Rattus norvegicus Fbxo45 (F-box/SPRY domain-containing protein 1)

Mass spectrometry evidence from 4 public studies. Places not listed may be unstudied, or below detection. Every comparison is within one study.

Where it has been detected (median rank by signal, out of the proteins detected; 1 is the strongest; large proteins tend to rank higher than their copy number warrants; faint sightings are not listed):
  spinal cord  no. 3200 of 6700 (2 studies, 2200 to 4200)
  INS-1E cells  no. 6900 of 10000 (1 study)

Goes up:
  membrane-enriched fraction of rat L6 myoblast cell line differentiated into myotubes | 7-day myotubes vs undifferentiated myoblasts | 1.4x (n=3)